== Transcription initiation factor TFIID subunit 8 (TAF8) in Homo sapiens ==

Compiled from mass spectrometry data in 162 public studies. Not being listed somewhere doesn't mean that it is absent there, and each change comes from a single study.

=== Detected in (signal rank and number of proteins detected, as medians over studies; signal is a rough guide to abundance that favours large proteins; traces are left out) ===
- OCI cells — no. 660 of 2900 (1 study)
- 1321N1 cells — no. 2700 of 11000 (1 study)
- germinal vesicle oocytes — no. 2500 of 6000 (1 study)
- HMC3 cells — no. 3100 of 8100 (2 studies, 2900 to 3400)
- hematopoietic stem cells — no. 2300 of 3500 (1 study)
- trophectoderm-like cells — no. 3700 of 8600 (1 study)
- T cells — no. 2900 of 5400 (1 study)
- RC-K8 cells — no. 3700 of 7800 (1 study)
- iPSC-derived cardiomyocytes — no. 4400 of 11000 (1 study)
- Flp-In 293 cells — no. 3700 of 7700 (1 study)
- THP-1 cells — no. 3200 of 5500 (4 studies, 2000 to 3800)
- SK-N-BE(2) cells — no. 3900 of 7600 (1 study)
- HEK293 Flp-In cells — no. 4100 of 8400 (1 study)
- CD8+ CAR-T cells — no. 3700 of 6400 (1 study)
- MV4-11 cells — no. 4300 of 8400 (2 studies, 2900 to 5600)
- JeKo-1 cells — no. 3500 of 5500 (1 study)
- HL-60 cells — no. 3500 of 5600 (2 studies, 3100 to 4000)
- HAP1 cells — no. 4100 of 7400 (6 studies, 2100 to 6200)
- induced pluripotent stem cells — no. 4200 of 7900 (6 studies, 2200 to 6400)
- AML cells — no. 3900 of 6600 (1 study)
- cancer cell lines — no. 4100 of 7300 (1 study)
- MCF-7 cells — no. 4100 of 7300 (4 studies, 2600 to 5300)
- Hs 578T cells — no. 3600 of 5500 (1 study)
- Jurkat cells — no. 4100 of 7000 (8 studies, middle half 1900 to 4500)
- K562 cells — no. 4100 of 7100 (7 studies, 3200 to 5200)
- LM2 cells — no. 4200 of 7400 (1 study)
- leukemic stem/progenitor cells — no. 4400 of 7800 (1 study)
- RKO cells — no. 3900 of 6300 (2 studies, 2800 to 5100)
- MIA PaCa-2 cells — no. 4600 of 8600 (1 study)
- HEK293 cells — no. 4300 of 7400 (14 studies, middle half 3700 to 4600)
- MEG-01 cells — no. 4300 of 7400 (1 study)
- HCT116 cells — no. 4500 of 7800 (9 studies, middle half 3900 to 5000)
- mobilized peripheral blood CD34+ cells — no. 4600 of 8300 (1 study)
- U937 cells — no. 4300 of 7300 (1 study)
- PEO1 cells — no. 4000 of 6300 (1 study)
- MD55A3 cells — no. 4500 of 7700 (1 study)
- MDA-MB-231 cells — no. 4500 of 7900 (6 studies, 3200 to 6400)
- MelJuSo cells — no. 4200 of 6700 (1 study)
- K029A cells — no. 4100 of 6300 (1 study)
- HEK293T cells — no. 4400 of 7100 (12 studies, middle half 4000 to 4500)
- T-REx-293 cells — no. 4900 of 8900 (1 study)
- mesenchymal stem cells — no. 4300 of 6800 (1 study)
- fibroblasts — no. 4600 of 7600 (1 study)
- embryonic stem cells — no. 4500 of 7200 (3 studies, 3300 to 6600)
- U2OS cells — no. 4600 of 7600 (5 studies, 2600 to 6100)
- LP-1 cells — no. 4800 of 8100 (1 study)
- KYSE-270 cells — no. 5000 of 8300 (1 study)
- LX-2 cells — no. 4700 of 7300 (2 studies, 4600 to 4800)
- SU.86.86 cells — no. 4900 of 7900 (1 study)
- iPSC-derived macrophages — no. 5300 of 9100 (1 study)
- A375 cells — no. 5000 of 8000 (4 studies, 2300 to 5900)
- Ishikawa cells — no. 4600 of 6800 (1 study)
- PANC-1 cells — no. 5000 of 8200 (2 studies, 4100 to 5900)
- DLD-1 cells — no. 5400 of 9300 (2 studies, 5200 to 5600)
- SW480 cells — no. 5200 of 8800 (2 studies, 4900 to 5500)
- CD4+ T cells — no. 4900 of 7700 (2 studies, 4500 to 5300)
- MM.1S cells — no. 4700 of 7000 (3 studies, 4500 to 5700)
- HT-29 cells — no. 5500 of 9400 (2 studies, 5300 to 5600)
- Flp-In T-REx 293 cells — no. 5200 of 8300 (1 study)
- MCF10A cells — no. 5200 of 8300 (2 studies, 4800 to 5500)
- A549 cells — no. 5500 of 9300 (3 studies, 4700 to 5800)
- QBI-293 cells — no. 4800 of 7000 (1 study)
- OV81.2 cells — no. 4900 of 7200 (1 study)
- 293T cells — no. 5000 of 7600 (1 study)
- 293T cells (Homo sapiens with Severe acute respiratory syndrome coronavirus 2) — no. 5000 of 7600 (1 study)
- HMy2.C1R cells — no. 5100 of 7700 (1 study)
- PSN1 cells — no. 5600 of 8900 (1 study)
- SW1463 cells — no. 5500 of 8600 (1 study)
- cultured cancer cells — no. 5400 of 8300 (1 study)
- Huh7 cells (Homo sapiens with Severe acute respiratory syndrome coronavirus 2) — no. 5200 of 7600 (1 study)
- A2780 cells — no. 5200 of 7600 (2 studies, 5100 to 5300)
- T-ALL cells — no. 5200 of 7500 (1 study)
- PC-3 cells — no. 5300 of 7700 (2 studies, 4400 to 6200)
- A549 cells (Homo sapiens with Influenza A virus) — no. 5600 of 8600 (1 study)
- brain endothelial cells — no. 5600 of 8500 (1 study)
- HepG2 cells — no. 5700 of 8700 (2 studies, 5200 to 6200)
- Huh7 cells — no. 5600 of 8200 (3 studies, 5300 to 6000)
- kidney endothelial cells — no. 5700 of 8500 (1 study)
- COR-L24 cells — no. 5700 of 8500 (1 study)
- lymphoma cell lines — no. 5900 of 9100 (1 study)
- aortic endothelial cells — no. 5800 of 8600 (1 study)
- OVCAR-3 cells — no. 5900 of 8700 (2 studies, 5000 to 6700)
- SNU-C5 cells (Homo sapiens with Escherichia coli) — no. 6100 of 9100 (1 study)
- HUVEC — no. 6000 of 8900 (2 studies, 5800 to 6200)
- MDA-MB-468 cells — no. 6600 of 11000 (1 study)
- liver endothelial cells — no. 5900 of 8400 (1 study)
- embryoid bodies — no. 6600 of 9500 (1 study)
- SK-MEL-28 cells — no. 7100 of 11000 (1 study)
- Merkel cell carcinoma xenograft tumor (Homo sapiens with Mus musculus) — no. 7400 of 11000 (1 study)

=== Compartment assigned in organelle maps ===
- nucleus — U2OS cells, NCI-H1975 cells, Flp-In 293 cells

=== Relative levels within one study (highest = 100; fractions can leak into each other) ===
- HCC1569 cells 100, HCC1187 cells 88, HCC1937 cells 81, HCC1954 cells 72, down to SK-BR-3 cells 56
- fractions of neural stem cells: nucleus 100, whole 44, cytosol 37

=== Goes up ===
- human induced pluripotent stem cells 201B7 vs human dermal fibroblasts HDF1388 in culture | iPSC 201B7 vs parental dermal fibroblasts | 5.3× (n=3)
- human MCF-7 breast cancer cells FACS-sorted from 3D spheroids | co-culture with neural progenitor cells vs spheroids alone | 1.3× (n=4)
- human MCF7 breast cancer cells | tamoxifen-resistant (TAMR) vs parental, both serum-starved and unstimulated | 1.6× (n=3)

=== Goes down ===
- primary B cells isolated from human peripheral blood and cultured | EBV infection (14 days) vs uninfected | 1.4× (n=3)
- 10-week cortical organoids differentiated from human induced pluripotent stem cells vs human induced pluripotent stem cells (UCLiOO017-A-1 line) | cortical organoids (IDMA medium) vs undifferentiated iPSCs | quantified only in iPSC (n=3)
- FACS-sorted erythroid cells from in vitro differentiation of human CD34+ hematopoietic stem and progenitor cells | orthochromatic stage vs polychromatophilic stage | 3.4× (n=4)
- human HCCLM3 hepatocellular carcinoma cells | TGFB1 (10 ng/mL, 48 h) vs untreated | 2.1× (n=3)
- human HEK cells with inducible His-tagged SPG7 | doxycycline-induced SPG7 E409Q vs uninduced (DMSO) | 1.6× (n=5)
- human HEK293T cells | cysteine-free medium vs complete medium (24 h) | 1.5× (n=4)
- human HMC3 microglial cells | Torin2 (24 h) vs DMSO | 1.7× (n=3)
- human hiPSC-derived Ngn2-induced neurons vs human hiPSCs | Ngn2-induced neurons (18 days) vs hiPSCs | 16× (n=2)
- H9 human embryonic stem cells differentiating into induced neurons by NGN2 induction | day 4 vs day 0 of neuronal differentiation | 1.5× (n=2)
- H9 human embryonic stem cells differentiating into induced neurons by NGN2 induction | day 6 vs day 0 of neuronal differentiation | 1.5× (n=2)
- H9 human embryonic stem cells differentiating into induced neurons by NGN2 induction | day 8 vs day 0 of neuronal differentiation | 1.6× (n=2)
- H9 human embryonic stem cells differentiating into induced neurons by NGN2 induction | day 10 vs day 0 of neuronal differentiation | 1.7× (n=2)
- H9 human embryonic stem cells differentiating into induced neurons by NGN2 induction | day 12 vs day 0 of neuronal differentiation | 1.7× (n=2)
- human iPSC-derived cells carrying doxycycline-inducible NGN2, cultured feeder-free | day 14 of neuronal induction vs undifferentiated iPSCs | 2.4× (n=3)
- human Ff-I01 iPSCs differentiated into hepatocyte-like cells in 2D culture | day 11 of differentiation vs day 0 iPSCs | 1.6× (n=3)
- human Ff-I01 iPSCs differentiated into hepatocyte-like cells in 2D culture | day 13 of differentiation vs day 0 iPSCs | 1.9× (n=3)
- human Ff-I01 iPSCs differentiated into hepatocyte-like cells in 2D culture | day 17 of differentiation vs day 0 iPSCs | 1.8× (n=2)
- human Ff-I01 iPSCs differentiated into hepatocyte-like cells in 2D culture | day 21 of differentiation vs day 0 iPSCs | 2.8× (n=3)
- human LM3 hepatocellular carcinoma cells | MALAT1 knockdown vs negative control | quantified only in control (n=3)
- human MDA-MB-231 breast cancer cells | palbociclib (7 days) vs DMSO, in serum-containing medium | 1.9× (n=2)
- human MDA-MB-231 breast cancer cells | palbociclib (7 days) vs DMSO, serum-free medium for the last 24 h | 1.7× (n=3)
- human MDA-MB-231 breast cancer cells | WEHI-092 (6 h) vs DMSO | 1.5× (n=5)
- human PANC-1 pancreatic cancer cells | RMC-7977 (168 h) vs DMSO | 1.6× (n=3)

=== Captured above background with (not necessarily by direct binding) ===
- RNA pull-downs from nuclear extract of human cultured cells | modified AMANZI A RNA pull-down vs sense control RNA pull-down | 2.5× (n=3)
- RNA pull-downs from nuclear extract of human cultured cells | unmodified AMANZI A RNA pull-down vs sense control RNA pull-down | 2.8× (n=3)
- RNA pull-downs from nuclear extract of human cultured cells | AMANZI G RNA pull-down vs sense control RNA pull-down | 6.8× (n=3)
- anti-GFP pull-downs from chromatin extracts of human cultured cells | GFP-NLS-TAF2 pull-down vs control pull-down | quantified only in GFP-NLS-TAF2 (n=3)
- streptavidin pull-downs from human HCT116 cells | base-edited endogenous p53-BirA* fusion vs uncut T2A-BirA* cells (no guide RNA) | quantified only in p53-BirA* fusion (n=3)
- anti-IGF2BP3 or control IgG immunoprecipitates from human HCT116 cells | anti-IGF2BP3 pull-down vs control IgG, DMSO vehicle | quantified only in IGF2BP3 DMSO (n=3)
- anti-IGF2BP3 or control IgG immunoprecipitates from human HCT116 cells | anti-IGF2BP3 pull-down vs control IgG, tunicamycin | quantified only in IGF2BP3 tunicamycin (n=3)
- anti-IGF2BP3 or control IgG immunoprecipitates from human HCT116 cells | anti-IGF2BP3 pull-down with RNase wash vs control IgG, DMSO vehicle | quantified only in IGF2BP3 DMSO RNase (n=3)
- streptavidin pull-downs of biotinylated proteins from human HEK293T cells expressing BioID-Myc constructs | BioID-Myc-EYA4 pull-down vs BioID-Myc alone | 3× (n=4)
- pull-downs from Krukenberg carcinoma tumor tissue (ovary) of a patient, second affinity capture set with RNasin | anti-ORF1p pull-down vs mouse IgG pull-down | 3× (n=3)

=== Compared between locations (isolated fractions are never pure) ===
- Homo sapiens CD4+ T cells | nucleus vs cytosol, resting cells | 3.6× higher (n=3)
- Homo sapiens foreskin fibroblasts | nuclear vs cytoplasmic fraction, mock-infected | quantified only in Nucleus mock (n=3)
- human neural stem cells | nucleus vs whole cell input | 2.1× higher (n=4)
- human neural stem cells | nucleus vs cytosol | 2.5× higher (n=4)

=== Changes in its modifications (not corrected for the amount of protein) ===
- T125 phosphorylation (Q7Z7C8): human DLD-1 cells | 10% serum (10 min) vs untreated | 5.3× higher (n=4)
- T130 phosphorylation (Q7Z7C8): human cardiac myocytes (HCM) in culture | 10% serum (10 min) vs untreated | 16× higher (n=4)
- T130 phosphorylation (Q7Z7C8): human DLD-1 cells | 10% serum (10 min) vs untreated | 7.3× higher (n=4)